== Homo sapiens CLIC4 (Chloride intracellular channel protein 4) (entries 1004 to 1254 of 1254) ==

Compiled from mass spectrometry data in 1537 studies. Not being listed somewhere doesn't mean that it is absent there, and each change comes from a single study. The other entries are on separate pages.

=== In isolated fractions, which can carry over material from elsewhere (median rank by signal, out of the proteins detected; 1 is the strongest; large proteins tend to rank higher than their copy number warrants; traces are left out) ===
- pancreatic cancer cell lines, culture medium [rank 1200 of 4100 (1 study)]
- PC-3 cells, membranes [rank 1300 of 4600 (1 study)]
- RPE1 cells, chromatin [rank 1300 of 4600 (1 study)]
- K562 cells, NP-40-soluble fraction [rank 1400 of 5400 (1 study)]
- iPSC-derived cardiac fibroblast matrix, decellularized extracellular matrix [rank 1600 of 5700 (1 study)]

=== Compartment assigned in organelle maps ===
- cytoplasm [MRC-5 cells, fibroblasts]
- cytosol [U2OS cells, HFFF2 cells, THP-1 cells, iNeurons, HaCaT cells, A549 cells]

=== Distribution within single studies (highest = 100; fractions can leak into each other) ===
- thyroid cancer cells 100, pleura cancer cell lines 83, central nervous system cancer cell lines 47, skin cancer cell lines 47, down to biliary tract cancer cell lines 13
- HCC1143 cells 100, SUM149PT cells 85, BT-20 cells 80, HCC1419 cells 79, down to T47D cells 36
- induced pluripotent stem cells 100, neural progenitor cells 18, cortical neurons 9
- hepatic stellate cells 100, liver sinusoidal endothelial cells 88, Kupffer cells 14, hepatocytes 8
- foreskin fibroblasts 100, embryoid bodies 30, induced pluripotent stem cells 30
- induced pluripotent stem cells 100, RKO cells 93, HT-29 cells 33
- foreskin fibroblasts 100, embryoid bodies 58, embryonic stem cells 57
- foreskin fibroblasts 100, embryoid bodies 89, embryonic stem cells 53
- ECRF24 cells 100, Caki-1 cells 81, A-498 cells 14, ACHN cells 14
- T47D cells 100, HCC1937 cells 84, BT-20 cells 72, MCF7 cells 58, down to MDA-MB-415 cells 17
- RS4;11 cells 100, SD-1 cells 98, EOL-1 cells 90, MOLM-13 cells 88, down to ML-2 cells 22
- RPMI-7951 cells 100, A375 cells 73, G-361 cells 39, SK-MEL-3 cells 36, down to SK-MEL-1 cells 21
- SEM cells 100, ALL-PO cells 87, SUP-B15 cells 79, Kasumi-10 cells 69, down to TALL-104 cells 21
- COR-L24 cells 100, KYSE-270 cells 18, SU.86.86 cells 18, TT cells 7
- Hs 766T cells 100, MIA PaCa-2 cells 35, AsPC-1 cells 32, PL45 cells 13
- foreskin fibroblasts 100, embryonic stem cells 63, 2102Ep cells 31
- HFE cells 100, MKN cells 46, NUGC cells 20
- fractions of trophectoderm stem cells: extracellular vesicles 100, whole 21, nanovesicles 7
- SK-N-AS cells 100, HEK293T cells 63, Jurkat cells 49, CAL-33 cells 38
- stromal vascular fraction 100, white adipose tissue 98, adipocytes 49
- RPE1 cells 100, U2OS cells 83, HCT116 cells 24, HEK293T cells 21
- SNU-387 cells 100, SNU-182 cells 74, HuH-6 cells 41, Huh7 cells 33, down to HuH-1 cells 9
- LPS141 cells 100, BLM cells 92, NCI-H1975 cells 84, A431 cells 73, down to NCI-H2030 cells 19
- cancer-associated fibroblasts culture medium 100, pancreatic cancer cell lines culture medium 55, lung cancer cell lines culture medium 54, colorectal cancer cell lines culture medium 52
- SW1990 cells 100, HPAC cells 88, PANC-1 cells 55, MIA PaCa-2 cells 32, down to AsPC-1 cells 19
- U2OS cells 100, GAMG cells 87, HepG2 cells 44, HEK293 cells 37, down to MCF7 cells 12
- SNU-387 cells 100, SNU-182 cells 75, Huh-6 cells 41, Huh7 cells 33, down to HuH-1 cells 9
- SH-SY5Y cells 100, NLF cells 80, NBL-S cells 46
- GIN31 cells 100, GIN28 cells 43, astrocytes 42, GIN8 cells 40
- GIN31 cells membranes 100, GIN28 cells membranes 83, GIN8 cells membranes 71, astrocytes membranes 48
- pancreatic stellate cells 100, PANC-1 and stellate cell co-culture 32, PANC-1 cells 16
- pancreatic stellate cells 100, PANC-1 and stellate cell co-culture 33, PANC-1 cells 13
- KURAMOCHI cells 100, SK-OV-3 cells 95, JHOC-5 cells 66, A2780 cells 56, down to NIH:OVCAR-3 cells 35
- fractions of neural stem cells: cytosol 100, whole 96, nucleus 33
- MOLM-16 cells 100, K562 cells 62, NOMO-1 cells 34
- fractions of HEK293T cells: whole 100, microsomes 79, REEP5-positive ER membrane vesicles 46
- fractions of MDA-MB-231 cells: motile vesicles 100, large extracellular vesicles 78, blebbisomes 62, small extracellular vesicles 47

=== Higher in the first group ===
- vemurafenib (24 h) vs untreated — human A375 melanoma cells — 1.6-fold (n=3)
- Crohn's disease affected area vs control — ascending colon biopsies from pediatric patients — 1.9-fold (n=32)
- osteogenic induction for 14 days vs growth medium (day 0), mock control cells — human ASC/TERT1 adipose-derived mesenchymal stem cells carrying an empty vector — 1.5-fold (n=3)
- activated platelet-rich plasma vs platelet-poor plasma — blood plasma fractions of elderly patients after depletion of abundant proteins — 10-fold (n=32)
- BT-549 triple-negative breast cancer cells vs non-tumorigenic MCF-10A cells — human BT-549 breast cancer cells vs human MCF-10A breast epithelial cells — 1.5-fold (n=9)
- p62 knockdown vs control shRNA — cultured human cancer cells carrying mutant p53 R273H — 1.5-fold (n=2)
- p53 and p62 double knockdown vs control shRNA — cultured human cancer cells carrying mutant p53 R273H — 1.5-fold (n=2)
- embryoid body differentiation vs undifferentiated stem cells — embryoid bodies differentiated from human HS980 embryonic stem cells vs human HS980 embryonic stem cells — 1.6-fold (n=3)
- active eosinophilic esophagitis vs controls without active disease — esophageal biopsies from people — 1.8-fold (n=15)
- Barrett's esophagus vs normal esophagus — esophageal biopsies from humans — 3.7-fold (n=5)
- invasive carcinoma vs FOXJ1-negative epithelium — laser-microdissected epithelial cells from human fallopian tube lesions and high-grade serous carcinoma — 2-fold (n=6)
- 5 µM FRB44 vs untreated — patient-derived GNS166 glioma stem cells cultured as adherent neural stem cell cultures — 2.4-fold (n=4)
- 5 µM FRB56 vs untreated — patient-derived GNS166 glioma stem cells cultured as adherent neural stem cell cultures — 2-fold (n=4)
- gefitinib-resistant HCC827/GR vs parental HCC827 — human HCC827 lung adenocarcinoma cells — 4.1-fold (n=3)
- miR-195-5p mimic vs negative control mimic — human HCT116 colorectal cancer cells — 2-fold (n=3)
- miR-497-5p mimic vs negative control mimic — human HCT116 colorectal cancer cells — 2.1-fold (n=3)
- auxin-induced UPF1 depletion (24 h) vs DMSO — human HCT116 cells with auxin-inducible degron-tagged UPF1 — 1.6-fold (n=4)
- CSC-enriched spheroids in serum-free 3D culture vs adherent parental cells in serum-containing medium — human HCT116 colorectal cancer cells — 1.6-fold (n=3)
- MRPS31 knockout vs wild type — human HEK293 cells — 1.7-fold (n=4)
- GTPBP8 knockout vs wild type — mitochondria isolated from human HEK293 cells — 1.9-fold (n=3)
- chronic heat stress 39 °C for 4 days vs 37 °C, Hsp90α knockout — human HEK293T cells — 1.6-fold (n=3)
- TSPAN2 overexpression vs CD63 overexpression — extracellular vesicles from human HEK-293T cells — 2-fold (n=3)
- ATP5PD knockout vs wild type — human HEK293T cells — 1.5-fold (n=3)
- PHD2 and GSTP1 double knockout vs control — human HT29 colorectal cancer cells — 1.7-fold (n=3)
- ionizing radiation-induced senescence vs proliferating cells — human hTERT RPE-1 retinal pigment epithelial cells — 2.6-fold (n=4)
- day 7 vs day 0 of differentiation — human imBMEP-A immortalized bone marrow erythroid progenitor cells — 1.8-fold (n=8)
- ATG12 knockout vs wild type — day-12 induced neurons derived from human H9 embryonic stem cells — 1.8-fold (n=3)
- lesional psoriasis skin vs healthy control skin — laser-microdissected inner epidermis (excluding stratum corneum) of human skin biopsies — 1.6-fold (n=8)
- pro-fibrotic conditions (no bFGF, higher seeding density) vs control (bFGF) — decellularized extracellular matrix deposited by iPSC-derived cardiac fibroblasts — 2.2-fold (n=3)
- day 60 vs day 5 of maturation, wild type — human iPSC-derived cardiomyocytes — 3.4-fold (n=3)
- day 60 vs day 5 of maturation, cTnC D65A mutant — human iPSC-derived cardiomyocytes — 2.1-fold (n=3)
- IFNγ plus LPS (48 h) vs untreated — macrophages differentiated from human induced pluripotent stem cells — 2.4-fold (n=3)
- IFNγ plus LPS vs IL-4 (48 h) — macrophages differentiated from human induced pluripotent stem cells — 2.4-fold (n=3)
- LPS (24 h) vs unstimulated — human iPSC-derived macrophages (KOLF2 line) differentiated in culture — 1.8-fold (n=3)
- day 34 vs day 22 of differentiation — kidney organoids differentiated from human induced pluripotent stem cells — 1.8-fold (n=3)
- M1 macrophages vs monocytes — monocyte-derived myeloid cells from healthy human blood donors vs monocytes from healthy human blood donors — 3-fold (n=3)
- M2 macrophages vs monocytes — monocyte-derived myeloid cells from healthy human blood donors vs monocytes from healthy human blood donors — 1.8-fold (n=3)
- TGF-β1 (10 days) vs untreated — human MCF10A cells — 1.7-fold (n=2)
- STARD7 shRNA knockdown vs control shRNA — human MCF7 breast cancer cells — 1.6-fold (n=3)
- long-term estrogen-deprived (LTED) vs parental, both serum-starved and unstimulated — human MCF7 breast cancer cells — 1.7-fold (n=3)
- NEDD4 siRNA knockdown vs control siRNA — human MDA-MB-231 breast cancer cells — 1.8-fold (n=3)
- palbociclib (7 days) vs DMSO, in serum-containing medium — human MDA-MB-231 breast cancer cells — 1.6-fold (n=2)
- palbociclib (7 days) vs DMSO, serum-free medium for the last 24 h — human MDA-MB-231 breast cancer cells — 1.4-fold (n=3)
- palbociclib (7 days) vs DMSO — serum-free culture medium of human MDA-MB-231 breast cancer cells — 1.5-fold (n=3)
- MDA-MB-231 triple-negative breast cancer cells vs non-tumorigenic MCF-10A cells — human MDA-MB-231 breast cancer cells vs human MCF-10A breast epithelial cells — 1.5-fold (n=9)
- radioresistant vs parental (radiosensitive) — human MDA-MB-231 triple-negative breast cancer cells — 1.5-fold (n=3)
- PMA vs untreated — human MO3.13 oligodendroglial cell line — 1.9-fold (n=3)
- M1 polarization (LPS + IFN-gamma) vs M2 polarization (IL-4 + IL-13) — in vitro polarized macrophages derived from blood monocytes of healthy donors — 2.3-fold (n=3)
- doxycycline-induced CDS2 knockout vs DMSO vehicle — human MP41 uveal melanoma cells expressing Cas9 with a doxycycline-inducible CDS2 sgRNA — 1.3-fold (n=3)
- RMC-7977 (168 h) vs DMSO — human PANC-1 pancreatic cancer cells — 2.3-fold (n=3)
- pancreatic ductal adenocarcinoma vs normal — formalin-fixed paraffin-embedded pancreas tissue from people — 2-fold (n=9)
- PC3 prostate cancer cells vs benign RWPE-1 cells, both in MEM — human PC3 prostate cancer cells vs human RWPE-1 benign prostate epithelial cells — 2.2-fold (n=3)
- STAU1 knockdown vs control — human RD embryonal rhabdomyosarcoma cells — 1.5-fold (n=3)
- 12 h after enzymatic dissociation vs undissociated monolayer — human induced pluripotent stem cell-derived retinal pigment epithelium monolayers — 1.3-fold (n=3)
- palbociclib 6 days vs 2 days — human RPE1 cells arrested in G1 with palbociclib — 2-fold (n=3)
- palbociclib alone (enlarged) vs palbociclib plus Torin1 for 6 days — human RPE1 cells arrested in G1 with palbociclib — 2.6-fold (n=3)
- enlarged cells vs contact-inhibited cells, both in palbociclib for 6 days — human RPE1 cells arrested in G1 with palbociclib — 1.7-fold (n=3)
- primary ciliary dyskinesia vs cystic fibrosis before therapy — sputum of adults and adolescents — 2-fold (n=29)
- chronic vs acute stimulation at day 8 — in vitro stimulated primary human T cells — 3.5-fold (n=3)
- semantic dementia vs non-demented controls — laser-microdissected grey matter of temporal cortex from human post-mortem brain — 2-fold (n=22)
- LPS (100 ng/ml, 24 h) vs untreated — human THP-1 monocytic cells — 2.6-fold (n=3)
- U266 EVs vs MM.1s EVs — extracellular vesicles from human U266 multiple myeloma cells vs extracellular vesicles from human MM.1s multiple myeloma cells — 2.4-fold (n=3)
- H2O2 (60 min) vs untreated — chromatin fraction of human U2OS cells — 2.1-fold (n=4)

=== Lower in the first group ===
- dBET6-resistant vs parental — human A1847 ovarian cancer cells — 2-fold (n=4)
- thalidomide-degrader-resistant vs parental — human A1847 ovarian cancer cells — 1.9-fold (n=4)
- PRDX6 knockdown vs control siRNA — human A549 lung carcinoma cells — 2.3-fold (n=3)
- PRDX6 knockdown vs control siRNA, both with 4 Gy ionizing radiation — human A549 lung carcinoma cells — 2.1-fold (n=3)
- adrenocortical tumour vs normal adrenal tissue — adrenal gland tissue from children — 1.9-fold (n=32)
- HIV-1 and SARS-CoV-2 co-infection vs mock — primary human brain astrocytes cultured from healthy cortical tissue — 1.6-fold (n=3)
- EBV infection (14 days) vs uninfected — primary B cells isolated from human peripheral blood and cultured — 1.5-fold (n=3)
- EBV infection (28 days) vs uninfected — primary B cells isolated from human peripheral blood and cultured — 1.7-fold (n=3)
- adipogenic differentiation (14 days) vs undifferentiated — human bone marrow-derived mesenchymal stromal cells expanded in culture — 1.9-fold (n=5)
- complicated lesion vs atheromatous plaque — human carotid artery tissue — quantified only in Atheroma (n=5)
- day 70 vs day 0 of differentiation — human cerebral organoids derived from stem cells — 1.3-fold (n=4)
- day 120 vs day 0 of differentiation — human cerebral organoids derived from stem cells — 1.4-fold (n=4)
- doxycycline-induced EWSR1-ERG knockdown vs untreated — human CHLA-25 Ewing sarcoma cells with doxycycline-inducible EWSR1-ERG shRNA — 2.5-fold (n=3)
- L37AY40A mutant anastellin (30 µM, 24 h) vs untreated — conditioned basal media from primary human coronary artery smooth muscle cells — 1.6-fold (n=3)
- neurons vs neural progenitor cells — cortical neurons differentiated from human induced pluripotent stem cells vs neural progenitor cells differentiated from human induced pluripotent stem cells — 2-fold (n=6)
- cortical organoids (IDMA medium) vs undifferentiated iPSCs — 10-week cortical organoids differentiated from human induced pluripotent stem cells vs human induced pluripotent stem cells (UCLiOO017-A-1 line) — 2.6-fold (n=3)
- cortical organoids (BrainPhys medium) vs undifferentiated iPSCs — 10-week cortical organoids differentiated from human induced pluripotent stem cells vs human induced pluripotent stem cells (UCLiOO017-A-1 line) — 5-fold (n=3)
- 30 days of differentiation vs undifferentiated stem cells — human neocortex-derived neuroepithelial stem cell cultures — 5.4-fold (n=3)
- 60 days of differentiation vs undifferentiated stem cells — human neocortex-derived neuroepithelial stem cell cultures — 3.4-fold (n=3)
- 90 days of differentiation vs undifferentiated stem cells — human neocortex-derived neuroepithelial stem cell cultures — 2.5-fold (n=3)
- 120 days of differentiation vs undifferentiated stem cells — human neocortex-derived neuroepithelial stem cell cultures — 2.6-fold (n=2)
- rosiglitazone vs solvent control — adipocytes differentiated in culture from stromal vascular fraction cells of human subcutaneous adipose tissue — 1.6-fold (n=7)
- doxycycline-induced EWSR1-ERG knockdown vs untreated — human EW-3 Ewing sarcoma cells with doxycycline-inducible EWSR1-ERG shRNA — 2.6-fold (n=3)
- BRG1 knockout after 8 months vs early time point — human HCT116 colorectal cancer cells — 1.3-fold (n=2)
- HCMV infection (72 h) vs mock, in wild-type cells — human HFF-1 foreskin fibroblasts — 2-fold (n=4)
- HCMV infection (72 h) vs mock, in ZAP knockout cells — human HFF-1 foreskin fibroblasts — 1.6-fold (n=4)
- MERS-CoV infection (24 h) vs mock — human Huh7 hepatoma cells — 1.4-fold (n=3)
- Ngn2-induced neurons (18 days) vs hiPSCs — human hiPSC-derived Ngn2-induced neurons vs human hiPSCs — 3.8-fold (n=2)
- day 8 vs day 0 of neuronal differentiation — H9 human embryonic stem cells differentiating into induced neurons by NGN2 induction — 1.4-fold (n=2)
- day 10 vs day 0 of neuronal differentiation — H9 human embryonic stem cells differentiating into induced neurons by NGN2 induction — 1.3-fold (n=2)
- day 12 vs day 0 of neuronal differentiation — H9 human embryonic stem cells differentiating into induced neurons by NGN2 induction — 1.3-fold (n=2)
- 9 days of differentiation vs undifferentiated iPSCs — human iPSC-derived NGN2-induced glial-free excitatory neurons (igNeurons) differentiated from iPSCs — 2-fold (n=3)
- day 40 neurons vs undifferentiated iPSCs — human iPSC-derived NGN2-induced glial-free excitatory neurons (igNeurons) differentiated from iPSCs — 17-fold (n=3)
- day 14 of neuronal induction vs undifferentiated iPSCs — human iPSC-derived cells carrying doxycycline-inducible NGN2, cultured feeder-free — 1.9-fold (n=3)
- aneurysm tissue without thrombus vs control aorta — infrarenal abdominal aorta tissue from human adults — 5.4-fold (n=5)
- JC polyomavirus infection (day 21) vs mock infection — small extracellular vesicles from the supernatant of human iPSC-derived astrocytes — 1.7-fold (n=4)
- day 7 of neuronal differentiation vs undifferentiated iPSCs — human KOLF2.1J iPSCs differentiated into neurons in culture — 1.5-fold (n=5)
- day 10 of neuronal differentiation vs undifferentiated iPSCs — human KOLF2.1J iPSCs differentiated into neurons in culture — 1.6-fold (n=5)
- day 14 of neuronal differentiation vs undifferentiated iPSCs — human KOLF2.1J iPSCs differentiated into neurons in culture — 1.9-fold (n=5)
- day 21 of neuronal differentiation vs undifferentiated iPSCs — human KOLF2.1J iPSCs differentiated into neurons in culture — 2.8-fold (n=5)
- day 28 of neuronal differentiation vs undifferentiated iPSCs — human KOLF2.1J iPSCs differentiated into neurons in culture — 3.1-fold (n=5)
- day 3 vs day 0 of doxycycline-induced NGN3 differentiation — human NGN3-inducible iPSC-derived neurons (NGN3m line) differentiated in culture — 1.7-fold (n=3)
- day 5 vs day 0 of doxycycline-induced NGN3 differentiation — human NGN3-inducible iPSC-derived neurons (NGN3m line) differentiated in culture — 2.2-fold (n=3)
- day 7 of differentiation vs day 0 iPSCs — human Ff-I01 iPSCs differentiated into hepatocyte-like cells in 2D culture — 3.1-fold (n=3)
- day 9 of differentiation vs day 0 iPSCs — human Ff-I01 iPSCs differentiated into hepatocyte-like cells in 2D culture — 3-fold (n=3)
- day 11 of differentiation vs day 0 iPSCs — human Ff-I01 iPSCs differentiated into hepatocyte-like cells in 2D culture — 3.9-fold (n=3)
- day 13 of differentiation vs day 0 iPSCs — human Ff-I01 iPSCs differentiated into hepatocyte-like cells in 2D culture — 3-fold (n=3); this study has 2 more such comparisons
- basal-out suspension culture vs Matrigel culture, both in differentiation medium for 6 days — human jejunal enteroids derived from adult stem cells — 2.2-fold (n=4)
- apical-out suspension culture vs Matrigel culture, both in differentiation medium for 6 days — human jejunal enteroids derived from adult stem cells — 1.8-fold (n=4)
- erdafitinib-resistant vs parental — human JMSU1 bladder cancer cells — 1.6-fold (n=3)
- chromophobe renal cell carcinoma tumour vs adjacent healthy kidney tissue — adjacent non-tumour kidney tissue from patients with chromophobe renal cell carcinoma — 37-fold (n=10)
- polyomavirus BK nephropathy vs stable graft function control — formalin-fixed paraffin-embedded kidney transplant biopsies from patients — 2.2-fold (n=5, technical repeats)
- diabetic kidney disease vs non-diseased kidney — formalin-fixed paraffin-embedded kidney explant tissue from humans — 1.7-fold (n=5)
- differentiation day 3 (72 h) vs proliferating myoblasts (day -1) — immortalized human KM155C25 skeletal muscle satellite cells — 1.5-fold (n=3)
- differentiation day 4 (96 h) vs proliferating myoblasts (day -1) — immortalized human KM155C25 skeletal muscle satellite cells — 1.5-fold (n=3)
- classical Hodgkin lymphoma cells vs germinal centre B cells — laser-microdissected cells from FFPE lymph node tissue of a patient with composite lymphoma — 2.3-fold (n=4, technical repeats)
- classical Hodgkin lymphoma cells vs small lymphocytic lymphoma cells — laser-microdissected cells from FFPE lymph node tissue of a patient with composite lymphoma — 2.2-fold (n=4, technical repeats)
- M2a vs M1 polarization, both in 2D culture — human macrophages cultured on type I collagen — 2.5-fold (n=2)
- co-culture with neural progenitor cells vs spheroids alone — human MCF-7 breast cancer cells FACS-sorted from 3D spheroids — 1.6-fold (n=4)
- wild-type COX4I1 cDNA vs empty vector — mitochondria isolated from COX4I1-knockout human MOLM-13 leukemia cells — 1.5-fold (n=3)
- 100 nM crenolanib vs DMSO control — extracellular vesicles secreted by human MOLM-14 acute myeloid leukemia cells — 2.7-fold (n=3)
- 10 nM crenolanib plus 50 nM HPI-1 vs DMSO control — extracellular vesicles secreted by human MOLM-14 acute myeloid leukemia cells — 2.1-fold (n=3)
- M2a (M-CSF, then IL-4 and IL-13) vs M1 (GM-CSF, then LPS and IFN-γ) — primary human monocyte-derived macrophages differentiated in vitro from blood CD14+ monocytes — 3-fold (n=4)
- M2c (M-CSF, then IL-10) vs M1 (GM-CSF, then LPS and IFN-γ) — primary human monocyte-derived macrophages differentiated in vitro from blood CD14+ monocytes — 2.3-fold (n=4)
- differentiation time point 10 vs time point 1 — human iPSC-derived patterned motor neurons — 2.6-fold (n=2)
- neural progenitor cells vs pluripotent stem cells — neural progenitor cells differentiated from human induced pluripotent stem cells vs human induced pluripotent stem cells — 5.2-fold (n=6)
- crenolanib vs PDGFB — conditioned medium of human pancreatic stellate cells — 1.9-fold (n=3)
- 500 nM brequinar (7 days) vs DMSO — human PaTu-8902 pancreatic cancer cells — 1.5-fold (n=3)
- long-term zinc treatment vs untreated — human PC-3 prostate cancer cells — 1.6-fold (n=3)
- day 8 vs day 0 of neuronal induction, 2D culture — human ReNcell neural stem cells differentiated into neurons — 1.4-fold (n=2)
- day 18 vs day 0 of neuronal induction, 3D culture — human ReNcell neural stem cells differentiated into neurons — 1.5-fold (n=2)
- retinoic acid in 10% FBS for 6 days vs undifferentiated — human SH-SY5Y neuroblastoma cells — 1.6-fold (n=3)
- psoriatic lesional skin vs healthy skin — skin biopsies of human volunteers and psoriasis patients — 1.6-fold (n=5)
- periprosthetic joint infection vs non-infectious arthroplasty failure — sonicate fluid from arthroplasty components removed at revision surgery from people — 1.5-fold (n=24)
- MVA infection (12 h) vs mock-infected (12 h) — PMA-differentiated human THP-1 macrophages — 1.3-fold (n=2)
- PMA-differentiated M0 macrophages vs undifferentiated THP-1 monocytes — PMA-differentiated human THP-1 macrophages vs human THP-1 cells — 1.9-fold (n=3)
- squamous cell carcinoma vs basal cell carcinoma — tumour interstitial fluid from human skin tumour biopsies — 2-fold (n=7)
- reconditioning with whole blood vs decellularized — tissue-engineered human veins — 1.5-fold (n=15)

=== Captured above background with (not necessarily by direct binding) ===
- ARNTL pull-down vs IgG, enzalutamide-resistant 42D cells — RIME pull-downs from human 42D enzalutamide-resistant prostate cancer cells — quantified only in ARNTL 42D (n=4)
- p62 pull-down vs IgG control, untreated cells — anti-p62 immunoprecipitates from human A549 cells vs IgG control immunoprecipitates from human A549 cells — quantified only in p62 IP untreated (n=4)
- biotin-labelled surface pull-down vs no-biotin control — surface-biotinylated proteins from immortalized human astrocyte cell line — quantified only in Astro biotin (n=3)
- 10 µM P4:30 probe vs DMSO without probe — streptavidin pull-downs of probe-labeled proteins from HEK293 cell lysate — 3-fold (n=4, technical repeats)
- GFP-NRBP1 pull-down vs wild-type cells (no GFP), untreated — anti-GFP pull-downs from human HEK293 cells — 3.2-fold (n=5, technical repeats)
- K57A-Rlig1 pull-down vs bead control, unstressed cells — pull-downs with recombinant K57A-Rlig1 from lysates of human HEK293 Rlig1-knockout cells vs pull-downs with beads alone from lysates of human HEK293 Rlig1-knockout cells — quantified only in K57A-Rlig1 (n=3)
- anti-CCT3 IP vs mock IgG IP, nuclear fraction — pull-downs from the nuclear fraction of DSP-crosslinked human HEK293-F cells — quantified only in nucleus CCT3 (n=4)
- AIFM1-HA pull-down vs mock — anti-HA pull-downs from human HEK293T AIFM1 knockout cells — quantified only in AIFM1-HA (n=4)
- IFNAR1-TurboID vs Lyn11-GFP-TurboID, both with IFN-α2 for 20 min — streptavidin pull-downs of biotinylated proteins from human MRC-5/hTERT lung fibroblasts expressing TurboID fusions — 14-fold (n=3)
- IFNAR1-TurboID vs Lyn11-GFP-TurboID, both with IFN-α2 for 60 min — streptavidin pull-downs of biotinylated proteins from human MRC-5/hTERT lung fibroblasts expressing TurboID fusions — 13-fold (n=3)
- IFNAR2-TurboID vs Lyn11-GFP-TurboID, both with IFN-α2 for 20 min — streptavidin pull-downs of biotinylated proteins from human MRC-5/hTERT lung fibroblasts expressing TurboID fusions — 2.6-fold (n=3)
- BirA*-KRasG12V pull-down vs BirA* alone, cells on plastic dishes — streptavidin pull-downs from a human pancreatic cell line (KP4, Suit-2 or h6c7) expressing BirA* constructs — 2.9-fold (n=3)
- endocytosed biotinylated capture vs control capture, hypoxia — streptavidin pull-downs from patient-derived glioblastoma culture U3017MG — 8.9-fold (n=3)
- probe PP-2 vs parent compound without probe — biotin-neutravidin enrichments of photo-crosslinked, clicked proteins from human SJSA-1 osteosarcoma cells — 2.3-fold (n=4)

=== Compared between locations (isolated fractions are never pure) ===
- embryonal carcinoma cells vs foreskin fibroblasts — Homo sapiens — 2.6-fold lower (n=3)
- primary adipocytes vs stromal vascular fraction — Homo sapiens — 1.7-fold lower (n=7)
- heparin cation exchange peak vs protein extract — guanidine-HCl extracts of thoracic aortic aneurysm tissue from patients — 2-fold lower (n=4)
- EV-rich SEC fraction vs bulk protein SEC fraction — Homo sapiens ascites — 130-fold higher (n=12)
- CAF secretome vs colorectal cancer cell secretome — Homo sapiens culture medium — 1.8-fold higher (n=9)
- cancer-associated fibroblasts vs cancer cell lines — Homo sapiens — 6.3-fold higher (n=3)
- P1 subpopulation vs unfractionated bulk sEVs — Homo sapiens cardiac progenitor cells extracellular vesicles — 2.4-fold higher (n=4)
- P1 vs P2 subpopulation — small extracellular vesicles from human cardiac progenitor cell cultures, SEC-separated — 3.4-fold higher (n=4)
- nucleus vs cytosol, resting cells — Homo sapiens CD4+ T cells — 3.5-fold lower (n=3)
- membrane/organelle fraction vs cytosol, resting cells — Homo sapiens CD4+ T cells — 3.2-fold lower (n=3)
- CD8+ T cells vs B cells — Homo sapiens — quantified only in B cells (n=4)
- isolated cerebral vessels vs bulk cortical tissue — cortical brain tissue of healthy adult humans — 2.4-fold lower (n=4)
- nucleus vs cytoplasm in mock-infected cells — Homo sapiens cultured cells — 11-fold lower (n=4)
- embryonic stem cells vs foreskin fibroblasts — Homo sapiens — 1.6-fold lower (n=3)
- epithelium overlying fibroblastic foci vs IPF alveoli — laser-capture microdissected formalin-fixed lung tissue from humans — 1.6-fold lower (n=11)
- FOXJ1-positive vs FOXJ1-negative epithelium — laser-microdissected epithelial cells from human fallopian tube lesions and high-grade serous carcinoma — 1.9-fold lower (n=25)
- fibroblastic foci vs IPF alveoli — laser-capture microdissected formalin-fixed lung tissue from humans — 2.5-fold higher (n=12)
- fibroblasts vs iPSCs — Homo sapiens — 3.4-fold higher (n=3)
- foreskin fibroblasts vs H9 embryonic stem cells — Homo sapiens — 1.7-fold higher (n=3)
- foreskin fibroblasts vs HS980 embryonic stem cells — Homo sapiens — 1.8-fold higher (n=3)
- nuclear vs cytoplasmic fraction, mock-infected — Homo sapiens foreskin fibroblasts — 4.2-fold lower (n=3)
- nuclear fraction vs cytoplasmic fraction — Homo sapiens HEK293F cells — 3.5-fold lower (n=4)
- microsomes vs cell lysate — human HEK293T cells expressing cleavable epitope-tagged REEP5 — 1.3-fold lower (n=3)
- hepatic stellate cells vs hepatocytes — Homo sapiens — 11-fold higher (n=3)
- HT-29 cells vs iPSCs — Homo sapiens — 3-fold lower (n=3)
- Huh-7 Lunet hepatoma cells vs HEK293 cells — Homo sapiens — 1.6-fold higher (n=4)
- hiPS cells vs HEK293 cells, both carrying inducible KRAB-dCas9 — Homo sapiens — 4.2-fold higher (n=3)
- neurites vs somata, wild-type ZNF804A — Homo sapiens iPSC-derived cortical neurons — 1.8-fold higher (n=5)
- 30,000 g pellet vs 10,000 g pellet — extracellular vesicles from conditioned medium of human Jurkat cells — 2-fold higher (n=3)
- KURAMOCHI vs OVSAHO cells — Homo sapiens — 2.4-fold higher (n=6)
- KURAMOCHI vs NIHOVCAR3 cells — Homo sapiens — 2.8-fold higher (n=6)
- KURAMOCHI vs CAOV3 cells — Homo sapiens — 2.3-fold higher (n=6)
- liver sinusoidal endothelial cells vs hepatocytes — Homo sapiens — 9.8-fold higher (n=3)
- MCF-7 vs HEK293 cells — Homo sapiens — 2.7-fold lower (n=3)
- MoVes vs small EVs — extracellular vesicles from human MDA-MB-231 breast cancer cells — 2.2-fold higher (n=3)
- monocytes vs CD8+ T cells — Homo sapiens — quantified only in Monocytes (n=4)
- nucleus vs whole cell input — human neural stem cells — 2.6-fold lower (n=4)
- nucleus vs cytosol — human neural stem cells — 3-fold lower (n=4)
- islets vs exocrine tissue, non-pregnant — Homo sapiens — 1.7-fold lower (n=6)
- stroma vs tumor epithelium — Homo sapiens — 5-fold higher (n=15)
- PC3 vs 22RV1 cells, both vehicle controls in full medium — Homo sapiens — 1.6-fold higher (n=2)
- small extracellular vesicles vs cell lysate — human SW480 colorectal cancer cells — 8.7-fold higher (n=3)
- large extracellular vesicles vs cell lysate — human SW480 colorectal cancer cells — 9.5-fold higher (n=3)
- small membrane-bound remnants vs cell lysate — human SW480 colorectal cancer cells — 3.5-fold higher (n=3)
- small extracellular vesicles vs cell lysate — human SW620 colorectal cancer cells — 15-fold higher (n=3)
- large extracellular vesicles vs cell lysate — human SW620 colorectal cancer cells — 12-fold higher (n=3)
- small membrane-bound remnants vs cell lysate — human SW620 colorectal cancer cells — 4.2-fold higher (n=3)
- extracellular vesicles vs whole cell lysate — Homo sapiens trophectoderm stem cells — 5-fold higher (n=6)
- white matter vs cortex in control brain — laser-microdissected formalin-fixed post-mortem human brain tissue — 13-fold higher (n=3)

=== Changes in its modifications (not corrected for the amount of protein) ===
- K106 acetylation (Q9Y696): HDAC3 knockout with catalytically inactive HDAC3 vs wild type — human HAP1 cells — 1.4-fold lower (n=3)
- K238 acetylation (Q9Y696): HDAC3 knockout with catalytically inactive HDAC3 vs wild type — human HAP1 cells — 1.4-fold lower (n=3)
- S167 phosphorylation (Q9Y696): okadaic acid vs untreated — human retinal pigment epithelial cells — 3-fold higher (n=3)